## Mouse NSC-34 nuclear proteins captured by Malat1 fragment 8 versus a control RNA

Malat1 is a conserved nuclear long non-coding RNA. Its eighth of 14 consecutive 500-nucleotide segments, counted from the 5′ end, was transcribed in vitro with a biotin-binding aptamer and fixed to streptavidin beads. The beads were incubated with nuclear extract from mouse NSC-34 motor-neuron-like cells. Captured proteins were compared with those on an unrelated control RNA by dimethyl labelling with a label swap.

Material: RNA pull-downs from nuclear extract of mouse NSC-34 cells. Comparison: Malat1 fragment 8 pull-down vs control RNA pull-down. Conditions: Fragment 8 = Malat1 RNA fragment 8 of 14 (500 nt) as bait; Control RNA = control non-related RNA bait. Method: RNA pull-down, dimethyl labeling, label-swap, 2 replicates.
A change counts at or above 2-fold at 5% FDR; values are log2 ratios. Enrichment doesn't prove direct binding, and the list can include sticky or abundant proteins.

Of 673 proteins compared, 3 were enriched.

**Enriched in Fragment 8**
symbol,name,log2_ratio,q
Dhx9,ATP-dependent RNA helicase A,+1.4,0.03
Adarb1,Double-stranded RNA-specific editase 1,+1.3,0.03
Adar,Double-stranded RNA-specific adenosine deaminase,+1.2,0.03

The three enriched proteins all act on double-stranded RNA: the helicase Dhx9 and the A-to-I editing enzymes ADAR1 (Adar) and ADAR2 (Adarb1). This points to structured, base-paired regions in this segment.